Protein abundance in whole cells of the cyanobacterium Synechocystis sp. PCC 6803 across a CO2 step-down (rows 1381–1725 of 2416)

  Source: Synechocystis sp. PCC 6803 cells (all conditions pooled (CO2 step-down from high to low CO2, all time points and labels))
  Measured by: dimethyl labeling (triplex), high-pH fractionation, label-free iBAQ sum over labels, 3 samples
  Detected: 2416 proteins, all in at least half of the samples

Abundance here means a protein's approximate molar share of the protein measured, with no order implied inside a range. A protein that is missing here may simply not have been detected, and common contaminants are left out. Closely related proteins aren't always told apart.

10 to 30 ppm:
  cbiX (Sirohydrochlorin cobaltochelatase)
  ccmO (Carboxysome assembly protein CcmO)
  ccsA (Cytochrome c biogenesis protein CcsA)
  ccsB (Cytochrome c biogenesis protein CcsB)
  clpX (ATP-dependent Clp protease ATP-binding subunit ClpX)
  coaD (Phosphopantetheine adenylyltransferase)
  coaE (Dephospho-CoA kinase)
  ddpX (D-alanyl-D-alanine dipeptidase)
  dnaE-N (DNA polymerase III subunit alpha)
  fmt (Methionyl-tRNA formyltransferase)
  fumC (Fumarate hydratase class II)
  gcvP (Glycine dehydrogenase (decarboxylating))
  gdmH (Guanidine hydrolase)
  glpK (Glycerol kinase)
  glsA (Glutaminase)
  hemJ (Protoporphyrinogen IX oxidase)
  hisS (Histidine--tRNA ligase)
  ispH (4-hydroxy-3-methylbut-2-enyl diphosphate reductase)
  kaiA (Circadian clock oscillator protein KaiA)
  lepB1 (Probable signal peptidase I-1)
  lipB (Octanoyltransferase)
  lpxC (UDP-3-O-acyl-N-acetylglucosamine deacetylase)
  mfd (Transcription-repair-coupling factor)
  MgdE (Monoglucosyldiacylglycerol epimerase)
  minC (Probable septum site-determining protein MinC)
  moeA (Molybdopterin molybdenumtransferase)
  mscL (Large-conductance mechanosensitive channel)
  murC (UDP-N-acetylmuramate--L-alanine ligase)
  mutS2 (Endonuclease MutS2)
  nadA (Quinolinate synthase)
  nadE (Glutamine-dependent NAD(+) synthetase)
  narB (Nitrate reductase)
  nhaS1 (Low-affinity Na(+)/H(+) antiporter NhaS1)
  nhaS2 (Na(+)/H(+) antiporter NhaS2)
  nifJ (Putative pyruvate-flavodoxin oxidoreductase)
  nrtB (Nitrate import permease protein NrtB)
  obg (GTPase Obg)
  pacS (Probable copper-transporting ATPase PacS)
  panC/cmk (Bifunctional pantoate ligase/cytidylate kinase)
  panD (Aspartate 1-decarboxylase)
  pdxA (4-hydroxythreonine-4-phosphate dehydrogenase)
  phaC (Poly(3-hydroxyalkanoate) polymerase subunit PhaC)
  plsY (Glycerol-3-phosphate acyltransferase)
  ppsA (Phosphoenolpyruvate synthase)
  preA (Prenyl transferase)
  prfB (Peptide chain release factor 2)
  prfC (Peptide chain release factor 3)
  prmC (Release factor glutamine methyltransferase)
  pstB1 (Phosphate import ATP-binding protein PstB 1)
  pth (Peptidyl-tRNA hydrolase)
  purK (N5-carboxyaminoimidazole ribonucleotide synthase)
  purU (Formyltetrahydrofolate deformylase)
  pyk1 (Pyruvate kinase 1)
  pyrB (Aspartate carbamoyltransferase catalytic subunit)
  pyrC (Dihydroorotase)
  queA (S-adenosylmethionine:tRNA ribosyltransferase-isomerase)
  queC (7-cyano-7-deazaguanine synthase)
  recR (Recombination protein RecR)
  ribBA (Riboflavin biosynthesis protein RibBA)
  rimM (Ribosome maturation factor RimM)
  rimO (Ribosomal protein uS12 methylthiotransferase RimO)
  rsmG (Ribosomal RNA small subunit methyltransferase G)
  rsmH (Ribosomal RNA small subunit methyltransferase H)
  sigC (Probable RNA polymerase sigma-C factor)
  sll0002 (penicillin-binding protein)
  sll0034 (putative carboxypeptidase)
  sll0068 (unknown protein)
  sll0072 (Sll0072 protein)
  sll0096 (Sll0096 protein)
  sll0100 (Probable hydrolase sll0100)
  sll0141 (Sll0141 protein)
  sll0147 (Sll0147 protein)
  sll0163 (Uncharacterized WD repeat-containing protein sll0163)
  sll0176 (Sll0176 protein)
  sll0183 (Sll0183 protein)
  sll0188 (unknown protein)
  sll0207 (glucose-1-phosphate thymidylyltransferase)
  sll0216 (Sll0216 protein)
  sll0222 (putative purple acid phosphatase)
  sll0236 (unknown protein)
  sll0244 (UDP-glucose 4-epimerase)
  sll0254 (probable phytoene dehydrogenase Rieske iron-sulfur component)
  sll0283 (Sll0283 protein)
  sll0286 (Uncharacterized N-acetyltransferase ycf52-like)
  sll0300 (riboflavin synthase alpha chain)
  sll0335 (Uncharacterized protein sll0335)
  sll0376 (unknown protein)
  sll0426 (unknown protein)
  sll0436 (Sll0436 protein)
  sll0443 (unknown protein)
  sll0447 (unknown protein)
  sll0451 (UPF0039 protein sll0451)
  sll0513 (Sll0513 protein)
  sll0525 (Sll0525 protein)
  sll0528 (Putative zinc metalloprotease sll0528)
  sll0563 (unknown protein)
  sll0575 (probable lipopolysaccharide ABC transporter ATP binding subunit)
  sll0584 (hypothetical protein YCF36)
  sll0606 (Sll0606 protein)
  sll0615 (GDT1-like protein sll0615)
  sll0626 (putative neutral invertase)
  sll0639 (Sll0639 protein)
  sll0640 (Uncharacterized transporter sll0640)
  sll0659 (Sll0659 protein)
  sll0672 (cation-transporting p-type ATPase PacL)
  sll0676 (Sll0676 protein)
  sll0723 (unknown protein)
  sll0740 (Sll0740 protein)
  sll0827 (Sll0827 protein)
  sll0828 (Putative amidase)
  sll0839 (Sll0839 protein)
  sll0842 (neopullulanase)
  sll0862 (Sll0862 protein)
  sll0909 (unknown protein)
  sll0933 (Sll0933 protein)
  sll0938 (aspartate transaminase)
  sll0993 (potassium channel)
  sll1002 (hypothetical protein YCF22)
  sll1064 (Sll1064 protein)
  sll1092 (Sll1092 protein)
  sll1104 (periplasmic substrate-binding protein of a TRAP-type permease that mediates sodium-dependent glutamate transport GtrC)
  sll1123 (Sll1123 protein)
  sll1129 (2-hydroxy-6-oxohepta-2,4-dienoate hydrolase)
  sll1135 (unknown protein)
  sll1143 (ATP-dependent helicase PcrA)
  sll1174 (unknown protein)
  sll1186 (Sll1186 protein)
  sll1189 (glycolate oxidase subunit GlcE)
  sll1220 (putative diaphorase subunit of the bidirectional hydrogenase)
  sll1221 (diaphorase subunit of the bidirectional hydrogenase)
  sll1222 (Sll1222 protein)
  sll1223 (diaphorase subunit of the bidirectional hydrogenase)
  sll1233 (Sll1233 protein)
  sll1236 (unknown protein)
  sll1241 (unknown protein)
  sll1254 (UPF0053 protein sll1254)
  sll1272 (unknown protein)
  sll1273 (unknown protein)
  sll1280 (Sll1280 protein)
  sll1293 (unknown protein)
  sll1296 (two-component hybrid sensor and regulator)
  sll1329 (inositol monophosphate family protein)
  sll1334 (two-component sensor histidine kinase)
  sll1349 (phosphoglycolate phosphatase)
  sll1367 (Sll1367 protein)
  sll1378 (periplasmic protein, function unknown)
  sll1387 (serine/threonine protein phosphatase PppA)
  sll1400 (Sll1400 protein)
  sll1434 (penicillin-binding protein)
  sll1446 (Sll1446 protein)
  sll1457 (probable glycosyltransferase)
  sll1466 (probable glycosyltransferase)
  sll1489 (circadian phase modifier CpmA homolog)
  sll1495 (Sll1495 protein)
  sll1505 (Sll1505 protein)
  sll1512 (Uncharacterized HTH-type transcriptional regulator sll1512)
  sll1538 (similar to beta-hexosaminidase a precursor)
  sll1546 (exopolyphosphatase)
  sll1575 (a part of spkA: serine/threonine protein kinase, regulates cellular motility ( disrupted by frameshift mutation))
  sll1592 (two-component response regulator NarL subfamily)
  sll1608 (Sll1608 protein)
  sll1623 (ABC transporter ATP-binding protein)
  sll1640 (Sll1640 protein)
  sll1662 (probable prephenate dehydratase)
  sll1664 (probable glycosyl transferase)
  sll1691 (Sll1691 protein)
  sll1699 (oligopeptide-binding protein of oligopeptide ABC transporter)
  sll1775 (Sll1775 protein)
  sll1853 (unknown protein)
  sll1854 (exodeoxyribonuclease III)
  sll1871 (two-component system sensory histidine kinase)
  sll1872 (transcriptional regulator)
  sll1884 (Sll1884 protein)
  sll1888 (two-component sensor histidine kinase)
  sll1913 (Sll1913 protein)
  sll1915 (Sll1915 protein)
  sll1927 (ABC transporter ATP-binding protein)
  sll1938 (Sll1938 protein)
  sll1956 (Sll1956 protein)
  sll1967 (Uncharacterized RNA methyltransferase sll1967)
  sll2009 (processing protease)
  sll2015 (Sll2015 protein)
  sll5042 (probable sulfotransferase)
  sll5066 (probable plasmid partitioning protein, ParA family)
  sll5079 (probable short chain dehydrogenase)
  sll5128 (unknown protein)
  sll6055 (Sll6055 protein)
  sll6060 (probable acetyltransferase)
  sll6093 (chromosome partitioning protein, ParA family)
  sll7085 (unknown protein)
  sll7089 (unknown protein)
  sll7090 (unknown protein)
  sll8004 (Sll8004 protein)
  sll8007 (unknown protein)
  slr0016 (Slr0016 protein)
  slr0021 (Putative protease slr0021)
  slr0056 (chlorophyll a synthase)
  slr0076 (Iron-sulfur cluster assembly SufBD family protein slr0076)
  slr0093 (DnAJ-like protein slr0093)
  slr0105 (Slr0105 protein)
  slr0216 (bifunctional cobalamin biosynthesis protein CobP)
  slr0229 (Uncharacterized oxidoreductase slr0229)
  slr0236 (similar to glutathione S-transferase)
  slr0238 (Slr0238 protein)
  slr0239 (precorrin-4 C11-methyltransferase)
  slr0249 (Slr0249 protein)
  slr0291 (Slr0291 protein)
  slr0303 (Slr0303 protein)
  slr0306 (unknown protein)
  slr0312 (two-component response regulator NarL subfamily)
  slr0315 (probable oxidoreductase)
  slr0338 (probable oxidoreductase)
  slr0354 (ATP-binding protein of ABC transporter)
  slr0356 (Slr0356 protein)
  slr0361 (Uncharacterized RNA pseudouridine synthase slr0361)
  slr0378 (similar to 7-beta-(4-carbaxybutanamido)cephalosporanic acid acylase)
  slr0402 (dITP/XTP pyrophosphatase)
  slr0439 (unknown protein)
  slr0445 (Slr0445 protein)
  slr0454 (RND multidrug efflux transporter)
  slr0458 (unknown protein)
  slr0487 (Slr0487 protein)
  slr0493 (similar to mannose-1-phosphate guanylyltransferase)
  slr0541 (probable amidotransferase)
  slr0544 (ATP-binding protein of ABC transporter)
  slr0545 (Auxin-induced protein)
  slr0579 (unknown protein)
  slr0592 (Slr0592 protein)
  slr0596 (Creatinine amidohydrolase)
  slr0602 (unknown protein)
  slr0646 (probable D-alanyl-D-alanine carboxypeptidase)
  slr0658 (unknown protein)
  slr0664 (Slr0664 protein)
  slr0692 (hypothetical protein YCF45)
  slr0698 (Slr0698 protein)
  slr0755 (Slr0755 protein)
  slr0765 (Slr0765 protein)
  slr0771 (Slr0771 protein)
  slr0773 (Slr0773 protein)
  slr0804 (probable D-alanyl-D-alanine carboxypeptidase)
  slr0818 (Slr0818 protein)
  slr0867 (unknown protein)
  slr0870 (Slr0870 protein)
  slr0872 (Slr0872 protein)
  slr0897 (probable endoglucanase)
  slr0930 (Slr0930 protein)
  slr0935 (Slr0935 protein)
  slr0971 (Slr0971 protein)
  slr0982 (probable polysaccharide ABC transporter ATP binding subunit)
  slr0983 (glucose-1-phosphate cytidylyltransferase)
  slr0990 (Slr0990 protein)
  slr1032 (unknown protein)
  slr1033 (unknown protein)
  slr1035 (Slr1035 protein)
  slr1037 (two-component response regulator CheY subfamily)
  slr1056 (unknown protein)
  slr1066 (unknown protein)
  slr1067 (UDP-glucose 4-epimerase)
  slr1087 (Slr1087 protein)
  slr1122 (Slr1122 protein)
  slr1166 (UDP-glucose:tetrahydrobiopterin glucosyltransferase)
  slr1167 (Uncharacterized oxidoreductase slr1167)
  slr1169 (unknown protein)
  slr1188 (hypothetical protein)
  slr1189 (unknown protein)
  slr1208 (probable oxidoreductase)
  slr1209 (Slr1209 protein)
  slr1210 (unknown protein)
  slr1216 (Mg2+ transport protein)
  slr1271 (probable UDP-N-acetyl-D-mannosaminuronic acid transferase)
  slr1315 (Slr1315 protein)
  slr1339 (Slr1339 protein)
  slr1363 (Slr1363 protein)
  slr1378 (Slr1378 protein)
  slr1379 (quinol oxidase subunit I)
  slr1397 (unknown protein)
  slr1411 (Putative nickel insertion protein)
  slr1421 (unknown protein)
  slr1467 (precorrin isomerase)
  slr1501 (probable acetyltransferase)
  slr1521 (GTP-binding protein)
  slr1567 (unknown protein)
  slr1570 (Slr1570 protein)
  slr1572 (Slr1572 protein)
  slr1597 (chromosome partitioning ATPase, ParA family)
  slr1603 (Slr1603 protein)
  slr1629 (Uncharacterized RNA pseudouridine synthase slr1629)
  slr1634 (Slr1634 protein)
  slr1644 (Slr1644 protein)
  slr1653 (N-acyl-L-amino acid amidohydrolase)
  slr1686 (Slr1686 protein)
  slr1699 (Slr1699 protein)
  slr1721 (Slr1721 protein)
  slr1742 (probable cobyric acid synthase)
  slr1748 (probable phosphoglycerate mutase)
  slr1764 (Uncharacterized protein slr1764)
  slr1800 (Slr1800 protein)
  slr1813 (Slr1813 protein)
  slr1814 (Slr1814 protein)
  slr1815 (Slr1815 protein)
  slr1821 (Putative zinc metalloprotease slr1821)
  slr1896 (Slr1896 protein)
  slr1902 (putative transposase)
  slr1916 (probable esterase)
  slr1919 (Uncharacterized protein slr1919)
  slr1928 (type 4 pilin-like protein)
  slr1931 (type 4 pilin-like protein)
  slr1933 (dTDP-4-dehydrorhamnose 3,5-epimerase)
  slr1972 (Uncharacterized PIN and TRAM-domain containing protein slr1972)
  slr1975 (N-acylglucosamine 2-epimerase)
  slr1977 (Slr1977 protein)
  slr2011 (Slr2011 protein)
  slr2046 (unknown protein)
  slr2047 (PhoH-like protein)
  slr2084 (Slr2084 protein)
  slr2112 (putative transposase)
  slr2128 (Slr2128 protein)
  slr2141 (Methylenetetrahydrofolate reductase)
  slr5088 (probable short-chain dehydrogenase)
  slr5105 (plasmid partitioning protein, ParA family)
  slr5110 (unknown protein)
  slr6049 (Slr6049 protein)
  slr6101 (Slr6101 protein)
  slr7012 (Slr7012 protein)
  slr7024 (Slr7024 protein)
  slr7041 (probable growth inhibitor, PemK-like protein)
  slr8022 (Slr8022 protein)
  slr8030 (Slr8030 protein)
  speA1 (Biosynthetic arginine decarboxylase 1)
  ssl0461 (Uncharacterized protein ssl0461)
  ssl2138 (unknown protein)
  ssl2420 (unknown protein)
  ssl7038 (Ssl7038 protein)
  ssl8003 (unknown protein)
  ssr0854 (hypothetical protein)
  ssr1256 (Ssr1256 protein)
  ssr1260 (hypothetical protein)
  ssr1473 (hypothetical protein)
  ssr1766 (Ssr1766 protein)
  stpA (Glucosylglycerol-phosphate phosphatase)
  surE (5'-nucleotidase SurE)
  thiO/thiG (Bifunctional protein ThiO/ThiG)
  trmB (tRNA (guanine-N(7)-)-methyltransferase)
  ydiU (Protein nucleotidyltransferase YdiU)
  ziaR (Transcriptional repressor SmtB homolog)